Mus musculus H2ax – Histone H2AX [P27661] (entries 1 to 171 of 343)

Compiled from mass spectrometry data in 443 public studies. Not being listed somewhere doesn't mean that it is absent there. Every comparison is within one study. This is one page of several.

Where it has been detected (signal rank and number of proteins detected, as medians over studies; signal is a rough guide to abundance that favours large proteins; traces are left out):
- pancreatic cancer cells  no. 1 of 7100 (1 study)
- pluripotent stem cells  no. 2 of 7000 (1 study)
- CGR8 cells  no. 2 of 6000 (1 study)
- stomach  no. 3 of 7700 (1 study)
- IMG microglial cells  no. 4 of 7700 (2 studies, 1 to 8)
- blood myeloid cells  no. 4 of 6000 (1 study)
- Hepa 1-6 cells  no. 5 of 7800 (1 study)
- spinal cord macrophages  no. 6 of 8400 (1 study)
- bone marrow  no. 4 of 2500 (3 studies, 2 to 540)
- abscess interface (Mus musculus with Staphylococcus aureus)  no. 4 of 2200 (1 study)
- visceral adipose tissue  no. 8 of 8700 (1 study)
- lung adenocarcinoma cells  no. 7 of 5500 (1 study)
- kidney abscess (Mus musculus with Staphylococcus aureus)  no. 5 of 2100 (1 study)
- hematopoietic progenitor cells  no. 9 of 6600 (1 study)
- subcutaneous adipose tissue  no. 12 of 8700 (1 study)
- dentate gyrus granule cell layer  no. 8 of 3700 (1 study)
- kidney cortex  no. 6 of 1800 (1 study)
- lymph node T cells  no. 13 of 7000 (1 study)
- anterior presomitic mesoderm  no. 14 of 7500 (1 study)
- somites  no. 14 of 7500 (1 study)
- posterior presomitic mesoderm  no. 14 of 7400 (1 study)
- forepaw  no. 10 of 3500 (1 study)
- neocortex  no. 13 of 5100 (1 study)
- GT1-7 cells  no. 13 of 4200 (1 study)
- pancreas  no. 17 of 7000 (3 studies, 13 to 270)
- Pfa1 cells  no. 13 of 4100 (1 study)
- intestinal organoids  no. 12 of 3600 (2 studies, 10 to 15)
- AML cells  no. 17 of 5600 (1 study)
- hepatoma cells  no. 25 of 8600 (1 study)
- gastric epithelial cells  no. 18 of 4400 (1 study)
- Y1 cells  no. 16 of 3400 (1 study)
- primary myoblasts  no. 18 of 4100 (1 study)
- colonic mucus  no. 11 of 1500 (1 study)
- activated splenocytes  no. 26 of 5000 (1 study)
- Pfa1 embryonic fibroblasts  no. 21 of 2800 (1 study)
- spermatocytes  no. 34 of 7000 (1 study)
- liver sinusoidal endothelial cells  no. 39 of 6500 (1 study)
- preMegE bone marrow progenitors  no. 35 of 4200 (1 study)
- hippocampal CA pyramidal cell layer  no. 39 of 3800 (1 study)
- glomerulus  no. 47 of 5300 (2 studies, 14 to 80)
- testis  no. 50 of 5900 (7 studies, 8 to 4300)
- preCFU-E bone marrow progenitors  no. 48 of 4400 (1 study)
- myeloid-derived suppressor cells  no. 15 of 340 (1 study)
- hippocampal graft (Homo sapiens with Mus musculus)  no. 80 of 7600 (1 study)
- alveolar type 2 cells  no. 58 of 3700 (1 study)
- spermatogonia  no. 65 of 4600 (1 study)
- cortical GFP-negative cells  no. 64 of 3900 (2 studies, 25 to 100)
- PMJ2-R cells  no. 20 of 370 (1 study)
- intestine  no. 83 of 6200 (2 studies, 1 to 160)
- spleen  no. 84 of 5700 (6 studies, 4 to 2300)
- Th2 cells  no. 98 of 7200 (2 studies, 8 to 190)
- intestinal crypt (Paneth cell-enriched)  no. 37 of 1000 (1 study)
- tendon  no. 62 of 2300 (1 study)
- pulmonary artery smooth muscle cells  no. 63 of 2200 (1 study)
- NIH-3T3 cells  no. 100 of 5700 (5 studies, 4 to 2800)
- microglia  no. 120 of 7200 (4 studies, 1 to 1300)
- skin fibroblasts  no. 100 of 5400 (1 study)
- CD8+ T cells  no. 110 of 6100 (10 studies, middle half 10 to 410)
- BMA3.1A7 cells  no. 110 of 5500 (1 study)
- CD4+ T cells  no. 120 of 5900 (8 studies, middle half 110 to 280)
- back skin  no. 99 of 3600 (1 study)
- lung tumor  no. 120 of 5500 (1 study)
- sublingual gland  no. 110 of 3900 (1 study)
- kidney  no. 120 of 4400 (12 studies, middle half 17 to 670)
- periodontal ligament  no. 44 of 500 (1 study)
- embryonic stem cells  no. 140 of 4900 (15 studies, middle half 15 to 820)
- hypothalamus  no. 170 of 6300 (3 studies, 51 to 1400)
- J774A.1 cells  no. 170 of 5900 (1 study)
- intestinal villus  no. 70 of 1000 (1 study)
- oocytes  no. 140 of 3600 (3 studies, 130 to 810)
- colon (Mus musculus with Citrobacter rodentium)  no. 160 of 4700 (1 study)
- MutuDC cells  no. 200 of 6400 (1 study)
- Ba/F3 cells  no. 190 of 5300 (2 studies, 3 to 370)
- blood basophils  no. 160 of 3700 (1 study)
- muscle stem cells  no. 200 of 5900 (2 studies, 100 to 290)
- muscle  no. 160 of 3500 (1 study)
- embryonic heart ventricle  no. 61 of 500 (1 study)
- Purkinje cells  no. 140 of 2600 (1 study)
- colon contents  no. 17 of 32 (1 study)
- fibroblasts  no. 240 of 6400 (2 studies, 29 to 450)
- NSC-34 cells  no. 240 of 6300 (1 study)
- intestinal crypts  no. 190 of 3800 (2 studies, 6 to 380)
- retina  no. 230 of 4500 (8 studies, middle half 120 to 520)
- monocytic MDSCs  no. 150 of 1900 (1 study)
- RAW264.7 cells  no. 270 of 5700 (2 studies, 150 to 380)
- leukemia stem cells  no. 280 of 6100 (2 studies, 1 to 550)
- pancreatic islets  no. 210 of 3600 (4 studies, 140 to 2300)
- brain  no. 280 of 5800 (22 studies, middle half 66 to 1000)
- colon  no. 240 of 3700 (6 studies, 2 to 4800)
- Hoxb8-derived neutrophils  no. 250 of 3900 (1 study)
- submandibular gland  no. 250 of 3900 (1 study)
- synovial fluid  no. 190 of 2000 (1 study)
- dendritic cells  no. 110 of 560 (1 study)
- T-cell blasts  no. 320 of 4100 (1 study)
- lung  no. 360 of 5000 (12 studies, middle half 32 to 970)
- immortalized bone marrow-derived macrophages  no. 360 of 4400 (5 studies, 290 to 2800)
- Hoxb8 progenitor cells  no. 370 of 4800 (1 study)
- brown adipose tissue  no. 310 of 3300 (5 studies, 10 to 2300)
- T cells  no. 410 of 5100 (4 studies, 3 to 480)
- spleen B cells  no. 450 of 5900 (2 studies, 220 to 690)
- embryonic fibroblasts  no. 440 of 5500 (13 studies, middle half 5 to 1200)
- olfactory bulb  no. 380 of 3600 (1 study)
- retinal progenitor cells  no. 430 of 4700 (1 study)
- rod photoreceptors  no. 210 of 1100 (1 study)
- ventral tegmental area  no. 380 of 3200 (1 study)
- thalamus  no. 650 of 8800 (1 study)
- Neuro-2a cells  no. 370 of 2700 (2 studies, 240 to 510)
- skeletal muscle  no. 430 of 3300 (6 studies, 6 to 2300)
- distal colon  no. 580 of 6000 (1 study)
- gastrocnemius muscle  no. 440 of 3400 (4 studies, 53 to 2400)
- bone marrow monocytes  no. 510 of 4100 (1 study)
- hematopoietic stem cells  no. 560 of 4900 (2 studies, 360 to 760)
- Th17 cells  no. 640 of 6000 (1 study)
- striatum  no. 600 of 5100 (6 studies, 140 to 3100)
- ileum  no. 510 of 3600 (2 studies, 480 to 540)
- proximal colon  no. 680 of 5900 (1 study)
- lung fibroblasts  no. 760 of 7100 (1 study)
- skin  no. 680 of 5500 (2 studies, 2 to 1400)
- tibialis anterior muscle  no. 460 of 2400 (2 studies, 27 to 890)
- cerebellum  no. 550 of 3400 (7 studies, 3 to 3000)
- intestinal smooth muscle  no. 300 of 960 (1 study)
- hepatocytes  no. 790 of 6600 (3 studies, 63 to 1500)
- heart infarct border zone  no. 530 of 2900 (1 study)
- cortical thymic epithelial cells  no. 540 of 2900 (1 study)
- liver  no. 680 of 4800 (40 studies, middle half 220 to 1600)
- aorta  no. 590 of 3400 (2 studies, 3 to 1200)
- lung neutrophils  no. 640 of 3800 (1 study)
- quadriceps muscle  no. 690 of 4200 (2 studies, 53 to 1300)
- mIMCD-3 cells  no. 760 of 5100 (2 studies, 1 to 1500)
- cytotoxic T cells  no. 830 of 6000 (3 studies, 26 to 1500)
- natural killer cells  no. 740 of 4600 (1 study)
- RIL-175 cells  no. 480 of 1900 (1 study)
- spinal cord stem cell cultures  no. 770 of 4900 (1 study)
- spinal cord neural stem cells  no. 800 of 5400 (1 study)
- Hoxb8-FL cells  no. 570 of 2600 (1 study)
- embryonic cerebral cortex  no. 950 of 6200 (2 studies, 5 to 1900)
- ileum (Mus musculus with Schistosoma mansoni)  no. 400 of 1100 (1 study)
- MH22a cells  no. 1000 of 6300 (1 study)
- round spermatids  no. 1000 of 6100 (2 studies, 720 to 1300)
- E0771 cells  no. 1000 of 6000 (1 study)
- epididymal white adipose tissue  no. 970 of 5500 (2 studies, 280 to 1600)
- 3T3-L1 adipocytes  no. 620 of 2200 (1 study)
- brainstem  no. 990 of 5000 (2 studies, 28 to 1900)
- aortic arch  no. 580 of 1700 (1 study)
- neural stem cells  no. 900 of 4000 (3 studies, 53 to 5100)
- primary neurons  no. 1400 of 9200 (1 study)
- heart  no. 920 of 4100 (14 studies, middle half 410 to 1300)
- lens  no. 800 of 3100 (2 studies, 780 to 830)
- colon epithelial cells  no. 1000 of 4700 (5 studies, 380 to 2300)
- spinal cord  no. 860 of 3400 (4 studies, 23 to 2200)
- cerebral cortex  no. 1200 of 6600 (7 studies, 2 to 4000)
- N9 microglia  no. 1200 of 6300 (1 study)
- cortical neurons (Mus musculus with West Nile virus)  no. 1100 of 4800 (1 study)
- corpus callosum  no. 1100 of 4500 (1 study)
- reticulocytes  no. 760 of 1900 (1 study)
- small cell lung cancer cells  no. 1300 of 5700 (1 study)
- hippocampus  no. 1100 of 4100 (15 studies, middle half 250 to 2500)
- bone marrow-derived macrophages  no. 1400 of 5600 (8 studies, middle half 280 to 2400)
- full-grown oocytes  no. 1100 of 3400 (1 study)
- naive CD4+ T cells  no. 1100 of 3800 (2 studies, 75 to 2200)
- 2-cell embryo  no. 910 of 2200 (1 study)
- 8-cell embryo  no. 950 of 2400 (1 study)
- BV-2 cells  no. 1800 of 8100 (1 study)
- cortical astrocytes  no. 1600 of 6500 (1 study)
- colon epithelium (Mus musculus with Citrobacter rodentium)  no. 1600 of 6300 (1 study)
- nucleus accumbens  no. 790 of 1500 (1 study)
- naive CD8+ T cells  no. 1400 of 4700 (2 studies, 100 to 2700)
- right ventricle  no. 1500 of 4900 (1 study)
- B16 cells  no. 1600 of 5600 (1 study)
- left ventricle  no. 1500 of 4800 (3 studies, 77 to 1600)
- B16-F10 cells  no. 1800 of 7400 (1 study)